Protein FAM219B (FAM219B) in Homo sapiens

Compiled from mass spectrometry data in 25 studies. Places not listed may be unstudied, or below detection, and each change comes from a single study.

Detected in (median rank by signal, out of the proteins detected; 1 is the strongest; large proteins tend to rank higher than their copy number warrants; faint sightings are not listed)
• germinal vesicle oocytes	rank 1500 of 6000 (1 study)
• blastocyst	rank 2300 of 5800 (1 study)
• valve interstitial cells	rank 5100 of 7600 (1 study)

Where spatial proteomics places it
• Golgi apparatus, including endosome and lysosome	HCC827 cells, NCI-H322 cells, U251 cells

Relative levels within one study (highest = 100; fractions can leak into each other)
• MCF7 cells 100, LCC2 cells 73, BT-549 cells 49, HCC1187 cells 48, down to HCC1937 cells 29
• HCC1419 cells 100, MCF7 cells 92, T47D cells 51, CAL-51 cells 50, down to HCC1143 cells 28
• COG-LL-355h cells 100, CCRF-SB cells 58, NALM-6 cells 51, KOPN-8 cells 50, down to KARPAS-45 cells 5

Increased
• rosiglitazone vs solvent control — adipocytes differentiated in culture from stromal vascular fraction cells of human subcutaneous adipose tissue — 4.5-fold (n=7)
• auxin-induced UPF1 depletion (12 h) vs DMSO — human HCT116 cells with auxin-inducible degron-tagged UPF1 — 3-fold (n=3)
• auxin-induced UPF1 depletion (15 h) vs DMSO — human HCT116 cells with auxin-inducible degron-tagged UPF1 — 4.3-fold (n=5)
• auxin-induced UPF1 depletion (18 h) vs DMSO — human HCT116 cells with auxin-inducible degron-tagged UPF1 — 3.9-fold (n=5)
• auxin-induced UPF1 depletion (24 h) vs DMSO — human HCT116 cells with auxin-inducible degron-tagged UPF1 — 7.3-fold (n=4)
• Inflachromene (5 days) vs untreated — proliferative early-passage human IMR90 lung fibroblasts — 1.8-fold (n=3)
• day 7 of neuronal differentiation vs undifferentiated iPSCs — human KOLF2.1J iPSCs differentiated into neurons in culture — 1.5-fold (n=5)
• day 10 of neuronal differentiation vs undifferentiated iPSCs — human KOLF2.1J iPSCs differentiated into neurons in culture — 2.3-fold (n=5)
• day 14 of neuronal differentiation vs undifferentiated iPSCs — human KOLF2.1J iPSCs differentiated into neurons in culture — 1.6-fold (n=5)
• day 21 of neuronal differentiation vs undifferentiated iPSCs — human KOLF2.1J iPSCs differentiated into neurons in culture — 1.6-fold (n=5)
• day 17 of differentiation vs day 0 iPSCs — human Ff-I01 iPSCs differentiated into hepatocyte-like cells in 2D culture — 2.6-fold (n=2)
• differentiation day 3 (72 h) vs proliferating myoblasts (day -1) — immortalized human KM155C25 skeletal muscle satellite cells — 1.3-fold (n=3)
• differentiation day 4 (96 h) vs proliferating myoblasts (day -1) — immortalized human KM155C25 skeletal muscle satellite cells — 1.5-fold (n=3)
• 10 nM R1881 vs ethanol vehicle — human LNCaP cells grown in charcoal-stripped serum medium — 1.7-fold (n=3)
• long-term estrogen-deprived (LTED) cells in their own estrogen-free medium vs parental cells in normal medium — human MCF7 breast cancer cells — 2.3-fold (n=3)
• DOT1L inhibitor plus EZH2 inhibitor vs DMSO — human OCI-Ly18 diffuse large B cell lymphoma cells — 1.7-fold (n=4)
• doxycycline-induced CDS2 knockout vs DMSO vehicle — human OMM2.5 uveal melanoma cells expressing Cas9 with a doxycycline-inducible CDS2 sgRNA — 1.6-fold (n=3)
• rosiglitazone vs DMSO (8 days) — in vitro differentiated human SGBS adipocytes — 1.5-fold (n=3)
• differentiation for 10 days vs undifferentiated, wild type — human SH-SY5Y neuroblastoma cells — 1.6-fold (n=3)

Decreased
• PeS-9 (4 µM, 48 h) vs DMSO vehicle — human 22Rv1 prostate cancer cells — 11-fold (n=3)
• triciribine (6 h) vs DMSO (6 h) — human ALL-SIL T-cell acute lymphoblastic leukemia cells — 1.3-fold (n=4)
• day 4 of differentiation vs day 0 iPSCs — human Ff-I01 iPSCs differentiated into hepatocyte-like cells in 2D culture — 2-fold (n=2)
• day 7 of differentiation vs day 0 iPSCs — human Ff-I01 iPSCs differentiated into hepatocyte-like cells in 2D culture — 3-fold (n=3)
• day 9 of differentiation vs day 0 iPSCs — human Ff-I01 iPSCs differentiated into hepatocyte-like cells in 2D culture — 1.9-fold (n=3)
• large cell carcinoma vs adenocarcinoma — early-stage non-small cell lung cancer tumours — 1.4-fold (n=22)
• 10 µM TBBPA vs DMSO (4 days) — in vitro differentiated human SGBS adipocytes — 3.7-fold (n=4)
• 10 µM TCBPA vs DMSO (4 days) — in vitro differentiated human SGBS adipocytes — 2.6-fold (n=4)
• 10 µM TBBPA vs DMSO (8 days) — in vitro differentiated human SGBS adipocytes — 3.7-fold (n=4)
• 10 µM TCBPA vs DMSO (8 days) — in vitro differentiated human SGBS adipocytes — 2.1-fold (n=4)

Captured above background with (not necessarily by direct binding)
• FLAG-ACAD11 pull-down vs empty vector control pull-down — anti-FLAG pull-downs from human HEK293 cells — 16-fold (n=5)
• EGFP-MAST1 truncation mast27 pull-down vs EGFP alone — GFP-Trap pull-downs from human HEK293 cells overexpressing EGFP-tagged constructs — quantified only in MAST1 trunc 27 (n=3)
• EGFP-MAST1 truncation mast116 pull-down vs EGFP alone — GFP-Trap pull-downs from human HEK293 cells overexpressing EGFP-tagged constructs — quantified only in MAST1 trunc 116 (n=3)
• EGFP-MAST1 truncation mast168 pull-down vs EGFP alone — GFP-Trap pull-downs from human HEK293 cells overexpressing EGFP-tagged constructs — quantified only in MAST1 trunc 168 (n=3)
• alk-16 labelling vs DMSO, both hydroxylamine eluted — click chemistry streptavidin pull-downs (hydroxylamine eluted) from human HEK293T cells — quantified only in alk-16 (n=3)

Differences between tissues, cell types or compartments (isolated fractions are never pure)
• late vs early endosomes, infected without amphotericin B — Homo sapiens A549 cells — 2.9-fold higher (n=3)

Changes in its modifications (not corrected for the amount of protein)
• S91 phosphorylation (Q5XKK7): vvDD-IL2 vaccinia virus infection vs mock — human PANC-1 pancreatic carcinoma cells — 1.4-fold lower (n=4)